## 5567854 Acetyl-CoA carboxylase, Aedes aegypti [A0A6I8U7E0]

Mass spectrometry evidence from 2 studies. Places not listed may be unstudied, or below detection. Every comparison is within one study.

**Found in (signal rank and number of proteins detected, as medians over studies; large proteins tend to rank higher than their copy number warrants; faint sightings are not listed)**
testis (Aedes aegypti with Wolbachia pipientis); rank 44 of 2400 (1 study)
Aag-2 cells; rank 560 of 1400 (1 study)
Aag-2 cells (Aedes aegypti with Chikungunya virus); rank 560 of 1300 (1 study)

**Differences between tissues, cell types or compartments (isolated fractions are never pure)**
Aedes aegypti | early embryo vs testis | quantified only in testis (n=3)